# Danio rerio lamp2 Lysosomal membrane glycoprotein 2

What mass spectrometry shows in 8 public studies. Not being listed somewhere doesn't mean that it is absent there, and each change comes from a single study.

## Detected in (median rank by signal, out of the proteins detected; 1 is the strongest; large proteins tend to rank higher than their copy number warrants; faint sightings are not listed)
larval trunk: rank 780 of 5700 (1 study)
embryo: rank 900 of 3800 (1 study)
endothelial cells: rank 750 of 2000 (1 study)
gastrointestinal tract: rank 730 of 1700 (1 study)
liver: rank 2800 of 5200 (1 study)
PAC2 cells: rank 3200 of 6400 (1 study)
larva: rank 3200 of 6000 (1 study)
atrium: rank 3400 of 5300 (1 study)

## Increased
day 28 (late stationary phase) vs day 4 (early exponential phase) — zebrafish PAC2 embryonic cell line cultured cells — 1.8× (n=3)